== Mitochondrial fission regulator 2 (MTFR2) in Chlorocebus sabaeus [A0A0D9RWB4] ==

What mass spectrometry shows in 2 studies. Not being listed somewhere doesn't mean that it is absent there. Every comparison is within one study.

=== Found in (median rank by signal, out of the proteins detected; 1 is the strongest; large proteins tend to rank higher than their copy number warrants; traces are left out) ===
COS-7 cells | rank 3800 of 7900 (1 study)
Vero E6 cells | rank 4100 of 6100 (1 study)

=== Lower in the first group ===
SARS-CoV-2 infection (24 h) vs mock [Vero E6 African green monkey kidney cells]: 1.6× (n=3)